Sus scrofa MRPL10 – mitochondrial ribosomal protein L10

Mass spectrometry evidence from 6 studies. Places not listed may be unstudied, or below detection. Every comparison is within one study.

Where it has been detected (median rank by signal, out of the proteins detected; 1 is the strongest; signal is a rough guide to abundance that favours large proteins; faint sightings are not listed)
- cecum; no. 840 of 3500 (1 study)
- anterior pituitary cells; no. 1800 of 6400 (1 study)
- right ventricle; no. 1900 of 5000 (1 study)
- left ventricle; no. 2000 of 5000 (1 study)
- left atrium; no. 2300 of 5200 (1 study)
- right atrium; no. 2400 of 5200 (1 study)
- heart left ventricle; no. 2100 of 3500 (1 study)
- pancreatic ductal organoids; no. 3300 of 8300 (1 study)
- duodenum; no. 2200 of 3500 (1 study)
- pituitary gland; no. 4400 of 6400 (1 study)